**PSD-95 complex members in adult mouse hippocampus: FLAG pull-down versus untagged control**

Endogenous PSD-95 carrying a FLAG tag was immunoprecipitated from deoxycholate extracts of hippocampus taken from male mice at postnatal day 150 with a normal Fmr1 gene. Running the same procedure on mice with untagged PSD-95 separates genuine partners of the scaffold from proteins that bind the beads nonspecifically.

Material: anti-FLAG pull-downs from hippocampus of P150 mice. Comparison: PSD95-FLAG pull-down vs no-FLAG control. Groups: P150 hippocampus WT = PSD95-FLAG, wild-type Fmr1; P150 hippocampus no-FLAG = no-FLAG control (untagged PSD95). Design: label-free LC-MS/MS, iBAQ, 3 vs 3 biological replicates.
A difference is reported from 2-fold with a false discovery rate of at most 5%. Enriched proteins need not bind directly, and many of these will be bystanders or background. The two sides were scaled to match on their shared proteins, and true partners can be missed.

Of 253 proteins tested, 122 were enriched.

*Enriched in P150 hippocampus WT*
Disks large homolog 2 (Dlg2): 1900-fold, q=0.0002; Glutamate receptor ionotropic, NMDA 1 (Grin1): 1400-fold, q=0.0001; Ras/Rap GTPase-activating protein SynGAP (Syngap1): 1100-fold, q=0.001; IQ motif and SEC7 domain-containing protein 2 (Iqsec2): 870-fold, q=0.0001; Disks large homolog 4 (Dlg4): 410-fold, q=3e-05; Glutamate receptor ionotropic, NMDA 2A (Grin2a): 210-fold, q=3e-05; Activity-regulated cytoskeleton-associated protein (Arc): 180-fold, q=0.006; Calcium/calmodulin-dependent protein kinase type II subunit alpha (Camk2a): 150-fold, q=0.0001; Glutamate receptor ionotropic, NMDA 2B (Grin2b): 140-fold, q=4e-05; Mitochondrial 2-oxoglutarate/malate carrier protein (Slc25a11): 140-fold, q=5e-05; Disks large homolog 1 (Dlg1): 120-fold, q=0.0005; Large ribosomal subunit protein eL6 (Rpl6): 95-fold, q=4e-05; Disks large-associated protein 4 (Dlgap4): 91-fold, q=5e-05; Large ribosomal subunit protein eL8 (Rpl7a): 79-fold, q=0.0002; Large ribosomal subunit protein eL15 (Rpl15): 54-fold, q=6e-05; Guanine deaminase (Gda): 53-fold, q=3e-05; Disks large-associated protein 1 (Dlgap1): 44-fold, q=0.0001; Large ribosomal subunit protein uL4 (Rpl4): 39-fold, q=4e-05; Potassium voltage-gated channel subfamily A member 1 (Kcna1): 29-fold, q=0.0004; Brain-enriched guanylate kinase-associated protein (Begain): 26-fold, q=0.0003; ADP/ATP translocase 2 (Slc25a5): 25-fold, q=8e-05; Disks large-associated protein 3 (Dlgap3): 22-fold, q=6e-05.
Large ribosomal subunit protein uL13 (Rpl13a): 22-fold, q=0.0002; Ankyrin repeat and sterile alpha motif domain-containing protein 1B (Anks1b): 22-fold, q=0.001; Calcium/calmodulin-dependent protein kinase type II subunit beta (Camk2b): 21-fold, q=0.004; Large ribosomal subunit protein eL33 (Rpl35a): 17-fold, q=0.0003; Calcium/calmodulin-dependent protein kinase type II subunit delta (Camk2d): 17-fold, q=0.002; Small ribosomal subunit protein uS4 (Rps9): 17-fold, q=0.0001; Large ribosomal subunit protein uL3 (Rpl3): 16-fold, q=0.001; ADP/ATP translocase 1 (Slc25a4): 16-fold, q=0.0001; Electrogenic sodium bicarbonate cotransporter 1 (Slc4a4): 15-fold, q=0.001; ATP synthase F(1) complex subunit gamma, mitochondrial (Atp5f1c): 14-fold, q=0.004; Protein phosphatase 3 catalytic subunit alpha (Ppp3ca): 13-fold, q=0.0009; Myelin proteolipid protein (Plp1): 13-fold, q=0.0003; Non-selective voltage-gated ion channel VDAC1 (Vdac1): 9-fold, q=0.003; Large ribosomal subunit protein uL30 (Rpl7): 9-fold, q=0.006; IQ motif and SEC7 domain-containing protein 1 (Iqsec1): 8.1-fold, q=0.0005; Large ribosomal subunit protein eL20 (Rpl18a): 8-fold, q=0.0008; SH3 and multiple ankyrin repeat domains protein 1 (Shank1): 7.9-fold, q=0.006; Myelin basic protein (Mbp): 7.7-fold, q=0.0002; Myosin-10 (Myh10): 7-fold, q=0.003; Histone H1.0 (H1-0): 6.9-fold, q=0.0003; Dynamin-1 (Dnm1): 6.9-fold, q=0.006; AP-2 complex subunit alpha-1 (Ap2a1): 6.4-fold, q=0.005.
Large ribosomal subunit protein eL13 (Rpl13): 6-fold, q=0.0006; ATP synthase peripheral stalk subunit OSCP, mitochondrial (Atp5po): 5.9-fold, q=0.02; Growth factor receptor-bound protein 2 (Grb2): 5.6-fold, q=0.01; Large ribosomal subunit protein eL34 (Rpl34): 4.5-fold, q=0.02; Vesicle-fusing ATPase (Nsf): 4.4-fold, q=0.007; Unconventional myosin-Va (Myo5a): 4.4-fold, q=0.02; Mitogen-activated protein kinase kinase kinase kinase 4 (Map4k4/Mink1): 4.3-fold, q=0.01; MICOS complex subunit Mic60 (Immt): 4.3-fold, q=0.02; Disks large-associated protein 2 (Dlgap2): 3.7-fold, q=0.04.

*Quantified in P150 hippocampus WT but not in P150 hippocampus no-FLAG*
Large ribosomal subunit protein eL14 (Rpl14): 3/3 replicates; Large ribosomal subunit protein eL18 (Rpl18): 3/3 replicates; Small ribosomal subunit protein eS27 (Rps27/Rps27l): 3/3 replicates; BAR/IMD domain-containing adapter protein 2 (Baiap2): 3/3 replicates; Claudin-11 (Cldn11): 3/3 replicates; Inward rectifier potassium channel 4 (Kcnj4): 3/3 replicates; Core histone macro-H2A.1 (Macroh2a1): 3/3 replicates; Glutathione S-transferase 3, mitochondrial (Mgst3): 3/3 replicates; Potassium voltage-gated channel subfamily A member 4 (Kcna4): 3/3 replicates; Disks large homolog 3 (Dlg3): 3/3 replicates; Large ribosomal subunit protein uL15 (Rpl27a): 3/3 replicates; Glutamate receptor 2 (Gria2): 3/3 replicates; Calcium/calmodulin-dependent protein kinase type II subunit gamma (Camk2g): 3/3 replicates; Large ribosomal subunit protein uL16 (Rpl10/Rpl10l): 3/3 replicates; Large ribosomal subunit protein eL19 (Rpl19): 3/3 replicates; Voltage-gated potassium channel subunit beta-2 (Kcnab2): 3/3 replicates; Calcineurin subunit B type 1 (Ppp3r1): 3/3 replicates; Large ribosomal subunit protein eL28 (Rpl28): 3/3 replicates; Histone H1.4 (H1-4): 3/3 replicates; AP-2 complex subunit sigma (Ap2s1): 3/3 replicates; Guanine nucleotide-binding protein G(o) subunit alpha (Gnao1): 3/3 replicates; Small ribosomal subunit protein eS24 (Rps24): 3/3 replicates; ATP synthase F(0) complex subunit k, mitochondrial (Atp5mk): 3/3 replicates; ATP synthase F(0) complex subunit g, mitochondrial (Atp5mg): 3/3 replicates; Non-selective voltage-gated ion channel VDAC2 (Vdac2): 3/3 replicates; Large ribosomal subunit protein eL29 (Rpl29): 3/3 replicates; Protein FAM163B (Fam163b): 3/3 replicates.
Destrin (Dstn): 3/3 replicates; Dynein light chain 2, cytoplasmic (Dynll2): 3/3 replicates; NADH dehydrogenase [ubiquinone] 1 alpha subcomplex subunit 10, mitochondrial (Ndufa10): 3/3 replicates; Large ribosomal subunit protein eL42 (Rpl36a): 3/3 replicates; Voltage-dependent calcium channel gamma-2 subunit (Cacng2): 3/3 replicates; Very-long-chain (3R)-3-hydroxyacyl-CoA dehydratase 3 (Hacd3): 3/3 replicates; Glutamate receptor 1 (Gria1): 3/3 replicates; Tubulin beta-4A chain (Tubb4a): 3/3 replicates; Histone H1.1 (H1-1): 3/3 replicates; Protein kinase C gamma type (Prkcg): 3/3 replicates; Adhesion G protein-coupled receptor A1 (Adgra1): 3/3 replicates; Phospholipid hydroperoxide glutathione peroxidase GPX4 (Gpx4): 3/3 replicates; Glutamate receptor 3 (Gria3): 3/3 replicates; Stomatin-like protein 2, mitochondrial (Stoml2): 3/3 replicates; Proline-rich protein 7 (Prr7): 3/3 replicates; Small ribosomal subunit protein eS28 (Rps28): 3/3 replicates; Potassium voltage-gated channel subfamily A member 2 (Kcna2): 3/3 replicates; Ketimine reductase mu-crystallin (Crym): 3/3 replicates; Small ribosomal subunit protein uS8 (Rps15a): 3/3 replicates; Protein THEM6 (Them6): 3/3 replicates; Mitochondrial pyruvate carrier 2 (Mpc2): 3/3 replicates; Tubulin polymerization-promoting protein (Tppp): 3/3 replicates; Tubulin beta-3 chain (Tubb3): 3/3 replicates; V-type proton ATPase subunit G 2 (Atp6v1g2): 3/3 replicates; Transmembrane protein 33 (Tmem33): 3/3 replicates; Inward rectifier potassium channel 16 (Kcnj16): 3/3 replicates; GTP-binding protein Di-Ras2 (Diras2): 3/3 replicates.
Sodium/potassium-transporting ATPase subunit alpha-3 (Atp1a3): 3/3 replicates; Ras-related protein Rab-3A (Rab3a): 3/3 replicates; Solute carrier family 2, facilitated glucose transporter member 1 (Slc2a1): 3/3 replicates; Dihydropyrimidinase-related protein 2 (Dpysl2): 3/3 replicates; Tricarboxylate transport protein, mitochondrial (Slc25a1): 3/3 replicates; Alpha-internexin (Ina): 3/3 replicates; Arf-GAP with GTPase, ANK repeat and PH domain-containing protein 3 (Agap3): 3/3 replicates; Neurexin-1 (Nrxn1): 3/3 replicates; CDP-diacylglycerol--inositol 3-phosphatidyltransferase (Cdipt): 3/3 replicates; Protein enabled homolog (Enah): 3/3 replicates; Electrogenic aspartate/glutamate antiporter SLC25A12, mitochondrial (Slc25a12): 3/3 replicates; Voltage-dependent calcium channel gamma-3 subunit (Cacng3): 3/3 replicates; Protein shisa-7 (Shisa7): 3/3 replicates; Inward rectifier potassium channel 2 (Kcnj2): 3/3 replicates; Reticulon-1 (Rtn1): 3/3 replicates.

Among the most enriched proteins are the PSD-95 paralogue PSD-93 (Dlg2), the obligatory NMDA receptor subunit Grin1, SynGAP and Iqsec2, together with Grin2a, Grin2b, CaMKII and Dlgap scaffolds. The activity-regulated protein Arc and the AMPA receptor subunit Gria2 also co-purify. Many ribosomal subunits are enriched as well, which more likely reflects background than direct binding to the complex.